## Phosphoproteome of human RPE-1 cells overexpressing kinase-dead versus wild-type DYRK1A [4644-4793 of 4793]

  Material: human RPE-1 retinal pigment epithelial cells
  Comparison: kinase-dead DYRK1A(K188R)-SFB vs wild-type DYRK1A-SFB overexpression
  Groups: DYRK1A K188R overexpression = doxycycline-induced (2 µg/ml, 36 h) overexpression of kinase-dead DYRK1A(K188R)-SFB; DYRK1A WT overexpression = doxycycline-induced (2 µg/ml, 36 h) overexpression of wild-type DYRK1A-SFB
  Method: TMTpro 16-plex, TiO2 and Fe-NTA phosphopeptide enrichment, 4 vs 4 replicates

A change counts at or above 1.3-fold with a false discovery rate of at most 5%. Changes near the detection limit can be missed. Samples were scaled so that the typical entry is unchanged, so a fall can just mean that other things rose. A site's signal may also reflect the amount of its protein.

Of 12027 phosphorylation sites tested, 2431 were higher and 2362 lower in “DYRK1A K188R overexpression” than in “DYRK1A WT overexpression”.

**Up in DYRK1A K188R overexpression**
gene	site	accession	description	fold	same direction in
FGD1	S82	P98174	FYVE, RhoGEF and PH domain-containing protein 1	1.4x	4/4
SAP30BP	S43	Q9UHR5	SAP30-binding protein	1.4x	4/4
FOXJ3	S223	Q9UPW0	Forkhead box protein J3	1.4x	4/4
LBR	S97	Q14739	Delta(14)-sterol reductase LBR	1.3x	4/4
FOXJ3	S221	Q9UPW0	Forkhead box protein J3	1.3x	4/4
FLNC	S2236	Q14315	Filamin-C	1.3x	4/4
BRAF	T401	P15056	Serine/threonine-protein kinase B-raf	1.3x	4/4
MZT2B	S152	Q6NZ67	Mitotic-spindle organizing protein 2B	1.3x	4/4
SHMT2	S266	P34897	Serine hydroxymethyltransferase, mitochondrial	1.3x	4/4
CLASP2	S1029	O75122	CLIP-associating protein 2	1.3x	4/4
MTA1	S522	Q13330	Metastasis-associated protein MTA1	1.3x	4/4
BUD13	T135	Q9BRD0	BUD13 homolog	1.3x	4/4
HUWE1	S2362	Q7Z6Z7	E3 ubiquitin-protein ligase HUWE1	1.3x	4/4
ARHGAP29	S179	Q52LW3	Rho GTPase-activating protein 29	1.3x	4/4
PRPF6	S143	O94906	Pre-mRNA-processing factor 6	1.3x	4/4
GRAMD1A	S18	Q96CP6	GRAM domain-containing protein 1A	1.3x	4/4
GAB2	S210	Q9UQC2	GRB2-associated-binding protein 2	1.3x	4/4
SYNJ1	S1385	O43426	Synaptojanin-1	1.3x	4/4
MARCKS	S170	P29966	Myristoylated alanine-rich C-kinase substrate	1.3x	4/4
IRF2BPL	S657	Q9H1B7	Probable E3 ubiquitin-protein ligase IRF2BPL	1.3x	4/4
PIAS1	S503	O75925	E3 SUMO-protein ligase PIAS1	1.3x	4/4
EPS8L2	S570	Q9H6S3	Epidermal growth factor receptor kinase substrate 8-like protein 2	1.3x	4/4
EHMT2	S1187	Q96KQ7	Histone-lysine N-methyltransferase EHMT2	1.3x	4/4
STK17A	S28	Q9UEE5	Serine/threonine-protein kinase 17A	1.3x	4/4
FKBP1A	S9	P62942	Peptidyl-prolyl cis-trans isomerase FKBP1A	1.3x	4/4
ITPR2	S1160	Q14571	Inositol 1,4,5-trisphosphate-gated calcium channel ITPR2	1.3x	4/4
EZR	S536	E7EQR4	Ezrin	1.3x	4/4
HNRNPA1	S364	P09651	Heterogeneous nuclear ribonucleoprotein A1	1.3x	4/4
AGAP1	S521	Q9UPQ3	Arf-GAP with GTPase, ANK repeat and PH domain-containing protein 1	1.3x	4/4
PNISR	S726	Q8TF01	Arginine/serine-rich protein PNISR	1.3x	4/4
NCOA2	S736	Q15596	Nuclear receptor coactivator 2	1.3x	4/4
PSIP1	S206	O75475	PC4 and SFRS1-interacting protein	1.3x	4/4
DLC1	S577	Q96QB1	Rho GTPase-activating protein 7	1.3x	4/4
ARHGEF26	S333	Q96DR7	Rho guanine nucleotide exchange factor 26	1.3x	4/4
CBX8	S311	Q9HC52	Chromobox protein homolog 8	1.3x	4/4
TSC2	S1411	P49815	Tuberin	1.3x	4/4
NOSIP	S107	Q9Y314	Nitric oxide synthase-interacting protein	1.3x	4/4
MYO9B	S1331	Q13459	Unconventional myosin-IXb	1.3x	4/4
TP53BP1	T1638	Q12888	TP53-binding protein 1	1.3x	4/4
RING1	S38	Q06587	E3 ubiquitin-protein ligase RING1	1.3x	4/4
LIMCH1	S523	Q9UPQ0	LIM and calponin homology domains-containing protein 1	1.3x	4/4
SMARCC2	S286	Q8TAQ2	SWI/SNF complex subunit SMARCC2	1.3x	4/4
HNRNPU	S2	Q00839	Heterogeneous nuclear ribonucleoprotein U	1.3x	4/4
CEP170	S838	Q5SW79	Centrosomal protein of 170 kDa	1.3x	4/4
IRF2BPL	S69	Q9H1B7	Probable E3 ubiquitin-protein ligase IRF2BPL	1.3x	4/4
MARCKSL1	S104	P49006	MARCKS-related protein	1.3x	4/4
ERF	T526	P50548	ETS domain-containing transcription factor ERF	1.3x	4/4
MORF4L2	S71	Q15014	Mortality factor 4-like protein 2	1.3x	4/4
CEP170	T644	Q5SW79	Centrosomal protein of 170 kDa	1.3x	4/4
ZNF687	T377	Q8N1G0	Zinc finger protein 687	1.3x	4/4
BRWD3	S703	Q6RI45	Bromodomain and WD repeat-containing protein 3	1.3x	4/4
ARFGEF3	S1991	Q5TH69	Brefeldin A-inhibited guanine nucleotide-exchange protein 3	1.3x	4/4
SRGAP2	S1053	O75044	SLIT-ROBO Rho GTPase-activating protein 2	1.3x	4/4
CDAN1	S277	Q8IWY9	Codanin-1	1.3x	4/4
IRF2BP2	S240	Q7Z5L9	Interferon regulatory factor 2-binding protein 2	1.3x	4/4
TUBA1B	T334	P68363	Tubulin alpha-1B chain	1.3x	4/4
ABL2	S655	P42684	Tyrosine-protein kinase ABL2	1.3x	4/4
CCT4	S381	P50991	T-complex protein 1 subunit delta	1.3x	4/4
GTF3C1	S1962	Q12789	General transcription factor 3C polypeptide 1	1.3x	4/4
RNPS1	S4	Q15287	RNA-binding protein with serine-rich domain 1	1.3x	4/4
KDM5A	S204	P29375	Lysine-specific demethylase 5A	1.3x	4/4
PRRC2C	S1246	Q9Y520	Protein PRRC2C	1.3x	4/4
PLEKHG3	S643	A1L390	Pleckstrin homology domain-containing family G member 3	1.3x	4/4
BAG3	S194	O95817	BAG family molecular chaperone regulator 3	1.3x	4/4
MLF1	S34	P58340	Myeloid leukemia factor 1	1.3x	4/4
ZNF512B	T852	Q96KM6	Zinc finger protein 512B	1.3x	4/4
AHNAK	S5763	Q09666	Neuroblast differentiation-associated protein AHNAK	1.3x	4/4
CREB1	S128	P16220	Cyclic AMP-responsive element-binding protein 1	1.3x	4/4
ESS2	T437	Q96DF8	Splicing factor ESS-2 homolog	1.3x	4/4
ARL6IP4	S182	Q66PJ3	ADP-ribosylation factor-like protein 6-interacting protein 4	1.3x	4/4
ANKRD50	S1352	Q9ULJ7	Ankyrin repeat domain-containing protein 50	1.3x	4/4
GIGYF2	S201	Q6Y7W6	GRB10-interacting GYF protein 2	1.3x	4/4
KIFC3	S817	Q9BVG8	Kinesin-like protein	1.3x	4/4
ELL2	S316	O00472	RNA polymerase II elongation factor ELL2	1.3x	4/4
PICALM	S16	Q13492	Phosphatidylinositol-binding clathrin assembly protein	1.3x	4/4
CIC	T2200	Q96RK0	Protein capicua homolog	1.3x	4/4
SRGAP1	S835	Q7Z6B7	SLIT-ROBO Rho GTPase-activating protein 1	1.3x	4/4
DENND4C	S1325	Q5VZ89	DENN domain-containing protein 4C	1.3x	4/4
KIAA1549L	S1659	Q6ZVL6	UPF0606 protein KIAA1549L	1.3x	4/4
ETV3	S245	P41162	ETS translocation variant 3	1.3x	4/4
SH3PXD2A	S944	H0Y507	SH3 and PX domain-containing protein 2A	1.3x	4/4
RSRC2	S32	Q7L4I2	Arginine/serine-rich coiled-coil protein 2	1.3x	4/4
TMEM43	S9	Q9BTV4	Transmembrane protein 43	1.3x	4/4
LRPAP1	S247	P30533	Alpha-2-macroglobulin receptor-associated protein	1.3x	4/4
NAV3	S275	Q8IVL0	Neuron navigator 3	1.3x	4/4
ZC3H13	S1279	Q5T200	Zinc finger CCCH domain-containing protein 13	1.3x	4/4
INCENP	S899	Q9NQS7	Inner centromere protein	1.3x	4/4
NAV1	S1000	Q8NEY1	Neuron navigator 1	1.3x	4/4
CDC23	T596	Q9UJX2	Cell division cycle protein 23 homolog	1.3x	4/4
SMAD3	T8	P84022	Mothers against decapentaplegic homolog 3	1.3x	4/4
TPM4	S6	P67936	Tropomyosin alpha-4 chain	1.3x	4/4
TUBA1B	S340	P68363	Tubulin alpha-1B chain	1.3x	4/4
VGLL4	S261	Q14135	Transcription cofactor vestigial-like protein 4	1.3x	4/4
HNRNPM	S637	A0A087X0X3	Heterogeneous nuclear ribonucleoprotein M	1.3x	4/4
CAMKK1	S52	Q8N5S9	Calcium/calmodulin-dependent protein kinase kinase 1	1.3x	4/4
ANKRD17	S2045	O75179	Ankyrin repeat domain-containing protein 17	1.3x	4/4
ESS2	T386	Q96DF8	Splicing factor ESS-2 homolog	1.3x	4/4
MINK1	S701	Q8N4C8	Misshapen-like kinase 1	1.3x	4/4
PHF8	S120	Q9UPP1	Histone lysine demethylase PHF8	1.3x	4/4
SH3PXD2A	S929	H0Y507	SH3 and PX domain-containing protein 2A	1.3x	4/4
PANK2	S168	Q9BZ23	Pantothenate kinase 2, mitochondrial	1.3x	4/4
VPS13C	S842	Q709C8	Intermembrane lipid transfer protein VPS13C	1.3x	4/4
PRUNE2	S1803	Q8WUY3	Protein prune homolog 2	1.3x	4/4

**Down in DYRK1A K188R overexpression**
gene	residue	accession	description	fold	same direction in
STIM1	S660	Q13586	Stromal interaction molecule 1	1.3x	4/4
TLN1	S883	Q9Y490	Talin-1	1.3x	4/4
RBM12B	S280	Q8IXT5	RNA-binding protein 12B	1.3x	4/4
ACSL4	S447	O60488	Long-chain-fatty-acid--CoA ligase 4	1.3x	4/4
SEC61B	S13	P60468	Protein transport protein Sec61 subunit beta	1.3x	4/4
PARVA	S14	Q9NVD7	Alpha-parvin	1.3x	4/4
MICALL2	S249	Q8IY33	MICAL-like protein 2	1.3x	4/4
RPS8	S160	P62241	40S ribosomal protein S8	1.3x	4/4
DAGLB	S579	Q8NCG7	Sn1-specific diacylglycerol lipase beta	1.3x	4/4
ITSN1	S559	Q15811	Intersectin-1	1.3x	4/4
ZSWIM8	S53	A7E2V4	Zinc finger SWIM domain-containing protein 8	1.3x	4/4
CHAMP1	S297	Q96JM3	Chromosome alignment-maintaining phosphoprotein 1	1.3x	4/4
INTS1	T83	Q8N201	Integrator complex subunit 1	1.3x	4/4
CDC42EP1	T34	Q00587	Cdc42 effector protein 1	1.3x	4/4
PRKAB2	S39	O43741	5'-AMP-activated protein kinase subunit beta-2	1.3x	4/4
CIC	T674	Q96RK0	Protein capicua homolog	1.3x	4/4
UTP18	S121	Q9Y5J1	U3 small nucleolar RNA-associated protein 18 homolog	1.3x	4/4
TNS2	S120	Q63HR2	Tensin-2	1.3x	4/4
ELMO2	S503	Q96JJ3	Engulfment and cell motility protein 2	1.3x	4/4
CMIP	S377	Q8IY22	C-Maf-inducing protein	1.3x	4/4
AKT1S1	S247	Q96B36	Proline-rich AKT1 substrate 1	1.3x	4/4
CPNE7	T632	Q9UBL6	Copine-7	1.3x	4/4
IL6ST	S825	P40189	Interleukin-6 receptor subunit beta	1.3x	4/4
LSM1	T129	O15116	U6 snRNA-associated Sm-like protein LSm1	1.3x	4/4
LRCH1	S536	Q9Y2L9	Leucine-rich repeat and calponin homology domain-containing protein 1	1.3x	4/4
SRP9	T85	P49458	Signal recognition particle 9 kDa protein	1.3x	4/4
ATRX	S731	P46100	Transcriptional regulator ATRX	1.3x	4/4
UBL7	S230	Q96S82	Ubiquitin-like protein 7	1.3x	4/4
RGS3	S1044	P49796	Regulator of G-protein signaling 3	1.3x	4/4
SPRY2	S139	O43597	Protein sprouty homolog 2	1.3x	4/4
WASHC2C	S333	Q9Y4E1	WASH complex subunit 2C	1.3x	4/4
PARD6B	S11	Q9BYG5	Partitioning defective 6 homolog beta	1.3x	4/4
RFX7	S322	Q2KHR2	DNA-binding protein RFX7	1.3x	4/4
DHX16	S106	O60231	Putative pre-mRNA-splicing factor ATP-dependent RNA helicase DHX16	1.3x	4/4
KMT2A	S3511	Q03164	Histone-lysine N-methyltransferase 2A	1.3x	4/4
HIVEP1	S1753	F5H212	Zinc finger protein 40	1.3x	4/4
SCAF1	T989	Q9H7N4	Splicing factor, arginine/serine-rich 19	1.3x	4/4
RRN3	S640	Q9NYV6	RNA polymerase I-specific transcription initiation factor RRN3	1.3x	4/4
SRPK2	S8	P78362	SRSF protein kinase 2	1.3x	4/4
BICC1	S612	Q9H694	Protein bicaudal C homolog 1	1.3x	4/4
CAMK2D	T287	Q13557	Calcium/calmodulin-dependent protein kinase type II subunit delta	1.3x	4/4
SRCAP	S77	A0A0A0MS59	Helicase SRCAP	1.3x	4/4
NCOR2	S2054	C9JFD3	Nuclear receptor corepressor 2	1.3x	4/4
MIA3	S876	Q5JRA6	Transport and Golgi organization protein 1 homolog	1.3x	4/4
ARHGEF11	T668	O15085	Rho guanine nucleotide exchange factor 11	1.3x	4/4
DTX3L	S202	Q8TDB6	E3 ubiquitin-protein ligase DTX3L	1.3x	4/4
HABP4	S108	Q5JVS0	Intracellular hyaluronan-binding protein 4	1.3x	4/4